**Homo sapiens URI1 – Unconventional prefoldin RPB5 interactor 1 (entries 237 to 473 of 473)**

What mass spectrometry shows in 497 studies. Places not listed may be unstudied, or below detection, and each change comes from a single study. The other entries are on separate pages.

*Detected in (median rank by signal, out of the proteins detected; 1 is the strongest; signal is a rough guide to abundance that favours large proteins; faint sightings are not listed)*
- prostate cancer organoids — no. 3900 of 7100 (1 study)
- bronchial epithelial cells (Homo sapiens with Severe acute respiratory syndrome coronavirus 2) — no. 3400 of 5400 (1 study)
- A375 cells — no. 4200 of 8000 (5 studies, 2500 to 4800)
- embryoid bodies — no. 4000 of 7200 (1 study)
- PL-21 cells — no. 3500 of 5700 (1 study)
- H441 cells — no. 4100 of 7700 (2 studies, 3700 to 4500)
- HepG2 cells — no. 4200 of 8200 (9 studies, middle half 3900 to 4500)
- Ramos cells — no. 3800 of 6700 (2 studies, 3800 to 3900)
- induced pluripotent stem cells — no. 4200 of 7800 (12 studies, middle half 3700 to 4700)
- microglia — no. 4000 of 7200 (1 study)
- Huh7 cells — no. 4200 of 7900 (6 studies, 2300 to 4800)
- skin organoid epidermis — no. 4000 of 7100 (1 study)
- THP-1 macrophages — no. 3800 of 6300 (2 studies)
- peripheral blood mononuclear cells — no. 3700 of 5900 (3 studies, 3500 to 3900)
- cerebral organoids — no. 4100 of 7200 (4 studies, 2600 to 5100)
- SK-N-BE(2)-C cells — no. 3300 of 4700 (1 study)
- iPSC-derived retinal pigment epithelium — no. 4200 of 7600 (1 study)
- THP-1 cells — no. 3800 of 6200 (6 studies, 3100 to 3900)
- Hep3B2.1-7 cells — no. 3900 of 6600 (1 study)
- U251 cells — no. 3900 of 6600 (2 studies, 3600 to 4300)
- MOLT-4 cells — no. 3600 of 5600 (2 studies, 3100 to 4100)
- LS174T cells — no. 3800 of 6000 (1 study)
- bone marrow mesenchymal stromal cells — no. 3700 of 5800 (1 study)
- VCaP cells — no. 4100 of 7100 (1 study)
- T cells — no. 3500 of 5100 (1 study)
- BE(2)-C cells — no. 4200 of 7400 (1 study)
- cultured cancer cells — no. 4400 of 8300 (1 study)
- prostate cancer cells — no. 4800 of 9600 (1 study)
- NB4 cells — no. 3800 of 6000 (1 study)
- cultured breast cell line — no. 4100 of 6900 (1 study)
- ovarian clear cell carcinoma cells — no. 3900 of 6100 (1 study)
- soleus muscle — no. 3800 of 5800 (1 study)
- THP-1 macrophages (Homo sapiens with Vaccinia virus) — no. 4200 of 7200 (1 study)
- LNCaP cells — no. 4000 of 6400 (4 studies, 3800 to 4200)
- foreskin fibroblasts — no. 4200 of 7200 (1 study)
- bronchial epithelial cells — no. 3700 of 5500 (1 study)
- breast — no. 3800 of 5900 (1 study)
- KM12L4a cells — no. 3700 of 5600 (1 study)
- K029A cells — no. 4100 of 6600 (1 study)
- iPSC-derived midbrain progenitor cells — no. 4100 of 6700 (1 study)
- low-grade serous ovarian carcinoma cell lines — no. 3700 of 5500 (1 study)
- HEK293T cells (Homo sapiens with Severe acute respiratory syndrome coronavirus 2) — no. 3700 of 5200 (1 study)
- telencephalic organoids — no. 3900 of 5900 (1 study)
- kidney tubular epithelial cells — no. 4900 of 9200 (1 study)
- stem cell-derived cerebral organoids — no. 3800 of 5600 (1 study)
- head and neck squamous cell carcinoma tumor — no. 4900 of 9200 (1 study)
- QBI-293 cells — no. 4300 of 7000 (1 study)
- CD4+ T cells — no. 4500 of 7700 (2 studies, 3700 to 5300)
- EA.hy926 cells — no. 4500 of 7900 (2 studies, 4000 to 5100)
- NCI-H660 cells — no. 5000 of 9500 (1 study)
- HMC3 cells — no. 4700 of 8200 (1 study)
- SNU-423 cells — no. 4200 of 6600 (1 study)
- HUVEC — no. 4800 of 8500 (3 studies, 3000 to 5400)
- kidney — no. 4200 of 6400 (1 study)
- U-87 MG cells — no. 4700 of 7900 (2 studies, 3600 to 5700)
- lung — no. 5200 of 9800 (2 studies, 5000 to 5400)
- SU.86.86 cells — no. 4700 of 7900 (1 study)
- pancreas — no. 4200 of 6400 (1 study)
- BJ-5ta cells — no. 4200 of 6400 (1 study)
- MCF7 and T47D cells — no. 4600 of 7400 (1 study)
- peripheral blood leukemia cells — no. 4000 of 5800 (1 study)
- WM239A cells — no. 4500 of 7200 (1 study)
- umbilical vein endothelial cells — no. 4200 of 6200 (2 studies, 3900 to 4500)
- AC16 cells — no. 4300 of 6500 (2 studies, 4200 to 4400)
- 293T cells (Homo sapiens with Severe acute respiratory syndrome coronavirus 2) — no. 4600 of 7600 (1 study)
- cervical squamous cell carcinoma cells — no. 4300 of 6300 (1 study)
- metastatic pancreatic ductal adenocarcinoma tumor — no. 4500 of 7000 (1 study)
- 293T cells — no. 4700 of 7600 (1 study)
- gastric cancer cell lines — no. 4600 of 7500 (1 study)
- articular chondrocytes — no. 4600 of 7200 (1 study)
- Huh7 cells (Homo sapiens with MERS coronavirus) — no. 4500 of 6900 (1 study)
- GP2d cells — no. 4300 of 6200 (1 study)
- D283 Med cells — no. 5300 of 9600 (1 study)
- MFM223 and MDA-MB-231 cells — no. 4500 of 6900 (1 study)
- LS1034 cells — no. 4800 of 7900 (1 study)
- HaCaT cells — no. 5000 of 8400 (3 studies, 2600 to 5100)
- aortic endothelial cells — no. 5100 of 8600 (1 study)
- KM12 cells — no. 4500 of 6700 (1 study)
- intestinal organoid monolayers — no. 4400 of 6300 (1 study)
- Calu-3 cells (Homo sapiens with Severe acute respiratory syndrome coronavirus 2) — no. 4800 of 7400 (3 studies, 3400 to 4800)
- Huh7 cells (Homo sapiens with Severe acute respiratory syndrome coronavirus 2) — no. 4800 of 7600 (1 study)
- colon goblet cells — no. 4600 of 6800 (1 study)
- LX-2 cells — no. 4800 of 7300 (2 studies, 4700 to 4800)
- valve interstitial cells — no. 4900 of 7600 (1 study)
- Ewing sarcoma cells — no. 4800 of 7300 (1 study)
- iPSC-derived cardiomyocytes — no. 4500 of 6500 (3 studies, 2800 to 5100)
- hESC-derived organoids — no. 4700 of 7200 (1 study)
- induced neurons — no. 4900 of 7600 (3 studies, 3900 to 5500)
- placenta barrier model — no. 4700 of 7000 (1 study)
- 1BR3-hTERT cells — no. 4800 of 7400 (1 study)
- JHOC-5 cells — no. 4700 of 6900 (2 studies, 3500 to 5900)
- lung endothelial cells — no. 5200 of 8500 (1 study)
- liver metastasis — no. 4800 of 7000 (1 study)
- medulloblastoma — no. 5000 of 7700 (2 studies, 4300 to 5700)
- brain endothelial cells — no. 5300 of 8500 (1 study)
- endothelial colony forming cells — no. 5200 of 8300 (1 study)
- transplanted colon organoids — no. 4700 of 6700 (1 study)
- N/TERT-1 keratinocytes — no. 4800 of 6900 (1 study)
- OV231 cells — no. 4900 of 7200 (1 study)
- cardiac endothelial cells — no. 5400 of 8400 (1 study)
- kidney endothelial cells — no. 5400 of 8500 (1 study)
- liver endothelial cells — no. 5500 of 8400 (1 study)
- blood outgrowth endothelial cells — no. 5400 of 8300 (1 study)
- medulloblastoma tumor — no. 5800 of 8300 (1 study)

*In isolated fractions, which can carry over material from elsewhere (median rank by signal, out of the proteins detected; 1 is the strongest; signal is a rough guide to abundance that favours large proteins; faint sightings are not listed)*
- fibroblasts, cytosol — no. 1500 of 6100 (1 study)
- fibroblasts, cytosol (Homo sapiens with Murine respirovirus) — no. 1500 of 5900 (1 study)

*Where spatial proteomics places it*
- ribosome — Flp-In 293 cells, SGBS adipocytes

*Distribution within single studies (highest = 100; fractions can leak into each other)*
- haematopoietic and lymphoid cancer cell lines 100, stomach cancer cell lines 87, autonomic ganglia cancer cell lines 80, bone cancer cell lines 73, down to upper aerodigestive tract cancer cell lines 45
- HCC1569 cells 100, SK-BR-3 cells 51, HCC1954 cells 51, HCC1187 cells 47, down to HCC1937 cells 37
- MDA-MB-157 cells 100, SUM149PT cells 67, HCC1143 cells 66, HCC38 cells 66, down to MCF7 cells 47
- HCC1599 cells 100, MDA-MB-468 cells 52, SUM185PE cells 43, HCC1937 cells 43, down to BT-549 cells 37
- KG-1a cells 100, UT-7 cells 98, ME-1 cells 88, MV4-11 cells 85, down to ML-2 cells 19
- G-361 cells 100, A375 cells 88, RPMI-7951 cells 55, SH-4 cells 53, down to SK-MEL-1 cells 48
- COR-L24 cells 100, TT cells 49, SU.86.86 cells 30, KYSE-270 cells 2
- BLM cells 100, Jurkat cells 75, K562 cells 75, LPS141 cells 68, down to MCF7 cells 31
- SW1990 cells 100, HPAC cells 46, MIA PaCa-2 cells 45, AsPC-1 cells 32, down to PANC-1 cells 25
- MOLM-16 cells 100, K562 cells 60, NOMO-1 cells 39

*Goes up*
- human A1847 ovarian cancer cells | dBET6-resistant vs parental | 1.9x (n=4)
- human A1847 ovarian cancer cells | thalidomide-degrader-resistant vs parental | 1.7x (n=4)
- human Calu-3 cells | SARS-CoV-2 infection (24 h) vs mock | 1.4x (n=3)
- human HAP1 cells | NUP58 hypomorphic mutant clones vs empty vector control, both early passage | 1.3x (n=3)
- immortalized human gingival keratinocyte HGEK-16 cells | HK83 Δtle5 Δglh vs wild-type HK83, both with A. actinomycetemcomitans JP2 | 2.3x (n=6)
- serum-free culture medium of human MDA-MB-231 breast cancer cells | palbociclib (7 days) vs DMSO | 1.5x (n=3)
- human primary myoblasts from quadriceps muscle | Zika virus Pf13 (48 h) vs mock-infected | quantified only in Pf13 48 h (n=3)
- laser-microdissected cells from formalin-fixed prostate tissue of a patient with signet ring cell carcinoma | signet ring carcinoma cells vs non-cancerous epithelial cells | 1.8x (n=3)

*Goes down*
- human A549 lung carcinoma cells (lysate) | actinomycin D + nutlin-3a vs untreated | 17x (n=3)
- 10-week cortical organoids differentiated from human induced pluripotent stem cells vs human induced pluripotent stem cells (UCLiOO017-A-1 line) | cortical organoids (IDMA medium) vs undifferentiated iPSCs | 3.8x (n=3)
- human H9 embryonic stem cells grown on Matrigel after passage on mouse feeder fibroblasts | DAP5 shRNA knockdown vs non-targeting shRNA | 2.2x (n=4)
- human HEK293T cells | MG132 vs DMSO in complete medium | 1.7x (n=4)
- human HEK293T cells | MG132 vs DMSO in cysteine-free medium | 1.9x (n=4)
- human HMC3 microglial cells | narciclasine (24 h) vs DMSO | 2.1x (n=3)
- human HMC3 microglial cells | Torin2 (24 h) vs DMSO | 2.4x (n=3)
- induced hepatocytes differentiated from human iPSCs in culture vs human induced pluripotent stem cells | induced hepatocytes vs iPSCs, both control | 1.6x (n=5)
- H9 human embryonic stem cells differentiating into induced neurons by NGN2 induction | day 2 vs day 0 of neuronal differentiation | 1.3x (n=2)
- human iPSC-derived cells carrying doxycycline-inducible NGN2, cultured feeder-free | day 7 of neuronal induction vs undifferentiated iPSCs | 1.8x (n=3)
- human iPSC-derived cells carrying doxycycline-inducible NGN2, cultured feeder-free | day 14 of neuronal induction vs undifferentiated iPSCs | 2x (n=3)
- human induced pluripotent stem cells 201B7 vs human dermal fibroblasts HDF1388 in culture | iPSC 201B7 vs parental dermal fibroblasts | 1.7x (n=3)
- human iPSC-derived cardiomyocytes | day 60 vs day 5 of maturation, cTnC D65A mutant | 11x (n=3)
- human KOLF2.1J iPSCs differentiated into neurons in culture | day 7 of neuronal differentiation vs undifferentiated iPSCs | 2x (n=5)
- human KOLF2.1J iPSCs differentiated into neurons in culture | day 10 of neuronal differentiation vs undifferentiated iPSCs | 1.7x (n=5)
- human KOLF2.1J iPSCs differentiated into neurons in culture | day 14 of neuronal differentiation vs undifferentiated iPSCs | 1.5x (n=5)
- human KOLF2.1J iPSCs differentiated into neurons in culture | day 21 of neuronal differentiation vs undifferentiated iPSCs | 2.3x (n=5)
- human iPSC-derived (KOLF2.1J) neurons differentiated for 21 days | HSV-1 (MOI 0.1, 5 days) vs mock infection | 1.8x (n=3)
- human Ff-I01 iPSCs differentiated into hepatocyte-like cells in 2D culture | day 7 of differentiation vs day 0 iPSCs | 1.9x (n=3)
- human Ff-I01 iPSCs differentiated into hepatocyte-like cells in 2D culture | day 9 of differentiation vs day 0 iPSCs | 1.7x (n=3)
- human Ff-I01 iPSCs differentiated into hepatocyte-like cells in 2D culture | day 11 of differentiation vs day 0 iPSCs | 1.4x (n=3)
- human Ff-I01 iPSCs differentiated into hepatocyte-like cells in 2D culture | day 13 of differentiation vs day 0 iPSCs | 1.5x (n=3); this study has 2 more such comparisons
- human jejunal enteroids derived from adult stem cells | apical-out suspension culture vs Matrigel culture, both in differentiation medium for 6 days | 4.1x (n=4)
- iPSC-derived kidney organoids at day 25 of differentiation | hypoxia (1% O2, 48 h) then 5-day normoxic recovery vs normoxia at day 25 | 1.7x (n=4)
- immortalized human KM155C25 skeletal muscle satellite cells | differentiation day 3 (72 h) vs proliferating myoblasts (day -1) | 1.3x (n=3)
- immortalized human KM155C25 skeletal muscle satellite cells | differentiation day 4 (96 h) vs proliferating myoblasts (day -1) | 1.3x (n=3)
- human LM3 hepatocellular carcinoma cells | MALAT1 knockdown vs negative control | 1.6x (n=3)
- human MCF7 breast cancer cells | long-term estrogen-deprived (LTED) vs parental, both serum-starved and unstimulated | 2.6x (n=3)
- human MCF7 breast cancer cells | tamoxifen-resistant (TAMR) vs parental, both serum-starved and unstimulated | 2.1x (n=3)
- human MCF7 breast cancer cells | long-term estrogen-deprived (LTED) cells in their own estrogen-free medium vs parental cells in normal medium | 2.2x (n=3)
- human MCF7 breast cancer cells | long-term estrogen deprivation vs parental regular medium | 2.5x (n=3)
- human MDA-MB-231 triple-negative breast cancer cells | radioresistant vs parental (radiosensitive) | 2.1x (n=3)
- human PaTu-8902 pancreatic cancer cells | 500 nM brequinar (7 days) vs DMSO | 1.4x (n=3)
- human PaTu-8902 pancreatic cancer cells | 5 uM brequinar (7 days) vs DMSO | 1.6x (n=3)
- human ReNcell neural stem cells differentiated into neurons | day 3 vs day 0 of neuronal induction, 2D culture | 1.6x (n=2)
- human ReNcell neural stem cells differentiated into neurons | day 8 vs day 0 of neuronal induction, 2D culture | 1.9x (n=2)
- human ReNcell neural stem cells differentiated into neurons | day 8 vs day 0 of neuronal induction, 3D culture | 1.6x (n=2)
- human ReNcell neural stem cells differentiated into neurons | day 18 vs day 0 of neuronal induction, 3D culture | 2.1x (n=2)
- PMA-differentiated human THP-1 macrophages vs human THP-1 cells | PMA-differentiated M0 macrophages vs undifferentiated THP-1 monocytes | 1.5x (n=3)

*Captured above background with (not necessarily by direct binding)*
- GFP-Trap pull-downs from human cells expressing GFP-RPB1 | GFP-RPB1 pull-down vs blocked beads, UV-irradiated wild-type cells | 40x (n=4)
- streptavidin pull-downs of biotinylated proteins from human cells with doxycycline-inducible TurboID fusions | RAF1 K375M-TurboID vs GFP-TurboID, both in full medium | 6.6x (n=3)
- streptavidin pull-downs of biotinylated proteins from human cells with doxycycline-inducible TurboID fusions | RAF1 K375M-TurboID vs GFP-TurboID, both serum starved for 20 h | 6.2x (n=3)
- streptavidin pull-downs of biotinylated proteins from human cells with doxycycline-inducible TurboID fusions | RAF1 K375M-TurboID vs GFP-TurboID, both amino acid starved for 30 min | 9.2x (n=3)
- streptavidin pull-downs of biotinylated proteins from human cells with doxycycline-inducible TurboID fusions | RAF1 catalytic domain-TurboID vs GFP-TurboID, both in full medium | 4.6x (n=3); this study has 2 more such comparisons
- streptavidin pull-downs of BioID-labelled proteins from human Flp-In T-REx 293 cells | PIH1D1 BioID vs EGFP BioID, with FBS | 15x (n=3)
- streptavidin pull-downs of BioID-labelled proteins from human Flp-In T-REx 293 cells | PIH1D1 BioID vs EGFP BioID, starvation | 26x (n=3)
- streptavidin pull-downs of BioID-labelled proteins from human Flp-In T-REx 293 cells | RPAP3 BioID vs EGFP BioID, with FBS | 48x (n=3)
- streptavidin pull-downs of BioID-labelled proteins from human Flp-In T-REx 293 cells | RPAP3 BioID vs EGFP BioID, starvation | 74x (n=3); this study has 2 more such comparisons
- co-immunoprecipitates from human foreskin fibroblasts (HFF) | anti-PP1 pull-down vs control IgG, mock-infected, 4 h | quantified only in PP1 mock 4 h (n=3)
- co-immunoprecipitates from human foreskin fibroblasts (HFF) | anti-PP1 pull-down vs control IgG, mock-infected, 96 h | quantified only in PP1 mock 96 h (n=3)
- Strep-Tactin pull-downs from human HEK293 Flp-In T-REx cells stably expressing Strep-HA tagged bait proteins | PP1alpha pull-down vs GFP alone | 2600x (n=3)
- anti-FLAG pull-downs from human HEK293 cells transfected with FLAG-tagged constructs | FLAG-POLR3B wild type pull-down vs empty FLAG vector, both with riluzole | quantified only in WT riluzole (n=3)
- anti-FLAG pull-downs from human HEK293 cells transfected with FLAG-tagged constructs | FLAG-POLR3B R103H pull-down vs empty FLAG vector, both with riluzole | quantified only in R103H riluzole (n=3)
- streptavidin pull-downs of biotinylated proteins from human Flp-In T-REx HEK293 cells | TurboID-TTC5 pull-down vs untagged cells, both DMSO | 2.1x (n=2)
- anti-FLAG pull-downs from human HEK293T cells | ASDURF-FLAG pull-down vs empty FLAG vector | quantified only in ASDURF-FLAG (n=3)
- anti-FLAG pull-downs from human HEK293T cells | PPP1CA-FLAG pull-down (non-targeting siRNA) vs empty FLAG vector | quantified only in PPP1CA siCTRL (n=3)
- anti-FLAG pull-downs from human HEK293T cells | PPP1CA-FLAG pull-down (URI1 siRNA) vs empty FLAG vector | quantified only in PPP1CA siURI1 (n=3)
- anti-FLAG pull-downs from human HEK293T cells | wild-type RPAP3-FLAG pull-down vs empty FLAG vector | quantified only in RPAP3 WT (n=3)
- anti-FLAG pull-downs from human HEK293T cells | wild-type URI1-FLAG pull-down vs empty FLAG vector | 290000x (n=3)
- anti-FLAG pull-downs from human HEK293T cells | wild-type 3xFLAG-RPAP3 pull-down vs empty FLAG vector | quantified only in RPAP3 WT (n=3)
- streptavidin pull-downs of biotinylated proteins from human HEK293T cells | APEX2-HspB2 with equimolar HspB3 vs APEX2-NLS control | 2.4x (n=2)
- streptavidin-bead pull-downs from human HEK293T cell lysate | nucleosome pull-down vs empty beads | quantified only in nucleosome (n=3)
- streptavidin-bead pull-downs from human HEK293T cell lysate | chromatosome (unmodified H1.2) pull-down vs empty beads | quantified only in chromatosome unmodified (n=3)
- anti-galectin-9 immunoprecipitates from human monocyte-derived dendritic cells vs anti-IgG isotype control immunoprecipitates from human monocyte-derived dendritic cells | galectin-9 IP vs isotype IgG IP | 2.7x (n=3)
- streptavidin pull-downs of biotinylated proteins from human MRC-5/hTERT lung fibroblasts expressing TurboID fusions | TYK2-TurboID vs TurboID-GFP-NES, no IFN-α2 | quantified only in TYK2 0 min (n=3)
- anti-GFP pull-downs from human hTERT-RPE1 WDR34-knockout cells stably expressing GFP-tagged proteins | GFP-WDR34 full-length pull-down vs GFP alone | 3.5x (n=2)
- GFP-trap pull-downs from human RPE1 WDR34-knockout cells stably expressing GFP-tagged proteins, after DSP cross-linking | GFP-WDR34 wild type pull-down vs GFP alone | 2x (n=3)

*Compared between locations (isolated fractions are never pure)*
- Homo sapiens CD4+ T cells | nucleus vs cytosol, resting cells | 2.8x lower (n=3)
- Homo sapiens CD4+ T cells | membrane/organelle fraction vs cytosol, resting cells | 2x lower (n=3)
- Homo sapiens | fibroblasts vs iPSCs | 1.3x lower (n=3)
- Homo sapiens HEK293F cells | nuclear fraction vs cytoplasmic fraction | 2.9x lower (n=4)
- Homo sapiens | KURAMOCHI vs CAOV3 cells | 2x higher (n=6)
- Homo sapiens | whole adipose tissue vs stromal vascular fraction | 1.7x higher (n=7)

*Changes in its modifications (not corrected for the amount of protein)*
- S372 phosphorylation (O94763): human 5637 bladder cancer cells | hypoxia and glucose deprivation vs normoxia and glucose-replete | 2.8x lower (n=3)
- S372 phosphorylation (O94763): human BL-2 Burkitt lymphoma cells | 30 min anti-IgM stimulation vs unstimulated, both with DMSO solvent | 1.5x higher (n=2)
- S372 phosphorylation (O94763): human cardiac myocytes (HCM) in culture | 10% serum (10 min) vs untreated | 1.9x higher (n=4)
- S372 phosphorylation (O94763): human primary CD8+ T cells | prostaglandin E2 vs untreated | 2x higher (n=5)
- S372 phosphorylation (O94763): human DLD-1 cells | 10% serum (10 min) vs untreated | 4.8x higher (n=4)
- S372 phosphorylation (O94763): human NCI-H358 lung cancer cells | MRTX1257 (24 h) vs DMSO | 1.6x lower (n=4)
- S372 phosphorylation (O94763): human HaCaT cells | 10% serum (10 min) vs untreated | 4.3x higher (n=4)
- S372 phosphorylation (O94763): human HepG2 cells | 10% serum (10 min) vs untreated | 2.3x higher (n=4)
- S372 phosphorylation (O94763): human HMEC-1 microvascular endothelial cells | cardiac progenitor cell EVs (30 min) vs PBS | 1.6x higher (n=3)
- S372 phosphorylation (O94763): human MCF-7 breast cancer cells | FGF4 (1 h) vs untreated | 2.6x higher (n=3)
- S372 phosphorylation (O94763): human MIA PaCa-2 cells | 10% serum (10 min) vs untreated | 1.5x higher (n=4)
- S372 phosphorylation (O94763): human ML-1 cells | 10% serum (10 min) vs untreated | 2x higher (n=4)
- S372 phosphorylation (O94763): human SH-SY5Y neuroblastoma cells stably expressing TrkB | BDNF for 10 min vs unstimulated | 2.2x higher (n=3)
- S372 phosphorylation (O94763): human SH-SY5Y neuroblastoma cells stably expressing TrkB | BDNF for 45 min vs unstimulated | 2.4x higher (n=3)
- S372 phosphorylation (O94763): human skin-derived mast cells cultured from skin | SCF (8 min) vs untreated | 3.1x higher (n=3)
- S372 phosphorylation (O94763): human skin-derived mast cells cultured from skin | SCF (30 min) vs untreated | 3.4x higher (n=3)
- S372 phosphorylation (O94763): human skin-derived mast cells cultured from foreskin tissue | SCF (8 min) vs untreated | 3.1x higher (n=3)
- S372 phosphorylation (O94763): human skin-derived mast cells cultured from foreskin tissue | SCF (30 min) vs untreated | 3.4x higher (n=3)
- S372 phosphorylation (O94763): human SU-DHL-4 cells | additional 10% serum (10 min) vs untreated | 1.8x lower (n=4)
- S372 phosphorylation (O94763): human SW-480 colorectal adenocarcinoma cells | LB-100 (4 µM, 12 h) vs untreated | quantified only in LB-100 (n=4)
- S378 phosphorylation (O94763): human BL-2 Burkitt lymphoma cells | 30 min anti-IgM stimulation vs unstimulated, both with DMSO solvent | 2.1x higher (n=2)
- S378 phosphorylation (O94763): human BL-2 Burkitt lymphoma cells | rapamycin vs DMSO, both with anti-IgM | 1.8x lower (n=2)
- S418 phosphorylation (O94763): human cardiac myocytes (HCM) in culture | 10% serum (10 min) vs untreated | 4.9x lower (n=4)
- S442 phosphorylation (O94763): human Jurkat T cells | activation for 6 h vs unstimulated | 1.6x lower (n=3)
- S442 phosphorylation (O94763): human Jurkat T cells | activation for 18 h vs unstimulated | 1.9x lower (n=3)
- S442 phosphorylation (O94763): human OVCAR5 ovarian cancer cells | cisplatin for 24 h vs untreated, V5 control cells | 2.1x higher (n=4)
- S442 phosphorylation (O94763): human OVCAR5 ovarian cancer cells | cisplatin for 24 h vs untreated, V5-CT45 cells | 1.7x higher (n=4)
- S442 phosphorylation (O94763): differentiated human SGBS adipocytes at day 12 vs human SGBS preadipocytes | differentiated adipocytes (solvent) vs preadipocytes | 2.2x lower (n=4)
- S449 phosphorylation (O94763): human OVCAR5 ovarian cancer cells | cisplatin for 24 h vs untreated, V5-CT45 cells | quantified only in CT45 cisplatin 24h (n=4)
- T492 phosphorylation (O94763): human BL-2 Burkitt lymphoma cells | 30 min anti-IgM stimulation vs unstimulated, both with DMSO solvent | 1.5x higher (n=2)
- T492 phosphorylation (O94763): human cardiac myocytes (HCM) in culture | 10% serum (10 min) vs untreated | 9.8x higher (n=4)
- T492 phosphorylation (O94763): human DLD-1 cells | 10% serum (10 min) vs untreated | 6.4x higher (n=4)
- T492 phosphorylation (O94763): human ML-1 cells | 10% serum (10 min) vs untreated | 2.5x higher (n=4)
- T492 phosphorylation (O94763): human skin-derived mast cells cultured from skin | SCF (8 min) vs untreated | 3.3x higher (n=3)
- T492 phosphorylation (O94763): human skin-derived mast cells cultured from skin | SCF (30 min) vs untreated | 5.6x higher (n=3)
- T492 phosphorylation (O94763): human skin-derived mast cells cultured from foreskin tissue | SCF (8 min) vs untreated | 3.3x higher (n=3)
- T492 phosphorylation (O94763): human skin-derived mast cells cultured from foreskin tissue | SCF (30 min) vs untreated | 5.6x higher (n=3)
- T492 phosphorylation (O94763): human SW-480 colorectal adenocarcinoma cells | LB-100 (4 µM, 12 h) vs untreated | 9.8x higher (n=4)
- Y403 phosphotyrosine (O94763): human TMD8 lymphoma cells expressing BTK | pirtobrutinib vs DMSO in wild-type BTK cells | 1.8x lower (n=2)